Activin A treatment of mouse Th17 cells: whole-cell proteome

Activin A belongs to the TGF-beta family of cytokines and signals through activin receptors and SMAD2/3 transcription factors. It has been studied as a regulator of Th17 cells, the IL-17-producing helper T cells that drive autoimmune neuroinflammation. Cultured mouse Th17 cells were treated with activin A or left untreated, and whole-cell extracts were compared by tandem mass tag proteomics.

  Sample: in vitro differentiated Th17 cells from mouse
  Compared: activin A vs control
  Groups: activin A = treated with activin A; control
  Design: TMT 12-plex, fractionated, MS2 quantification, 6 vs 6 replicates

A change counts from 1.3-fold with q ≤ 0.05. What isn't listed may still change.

Of 6045 proteins compared, 8 were higher and 4 lower in “activin A” than in “control”.

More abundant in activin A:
gene,description,fold_change,consistent_replicates
Serpinb1a,Leukocyte elastase inhibitor A,1.9-fold,6/6
Gap43,Neuromodulin,1.8-fold,6/6
Ltb4r,Leukotriene B4 receptor 1,1.6-fold,6/6
Nt5e,5'-nucleotidase,1.6-fold,6/6
Adam19,Disintegrin and metalloproteinase domain-containing protein 19,1.5-fold,6/6
Alpk2,Alpha-protein kinase 2,1.4-fold,6/6
Ctsw,Cathepsin W,1.4-fold,6/6
Smyd3,Histone-lysine N-methyltransferase SMYD3,1.3-fold,6/6

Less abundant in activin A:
gene,protein_name,fold_change,consistent_replicates
Serpinb6b,NK13,1.6-fold,6/6
Il13,Interleukin-13,1.6-fold,6/6
L2hgdh,"L-2-hydroxyglutarate dehydrogenase, mitochondrial",1.5-fold,6/6
St3gal1,"CMP-N-acetylneuraminate-beta-galactosamide-alpha-2,3-sialyltransferase 1",1.4-fold,6/6

Few proteins change, and none by as much as two-fold. The ectonucleotidase CD73 (Nt5e), which converts AMP to immunosuppressive adenosine, rises with activin A, along with the leukotriene B4 receptor and the elastase inhibitor Serpinb1a. Interleukin-13 falls.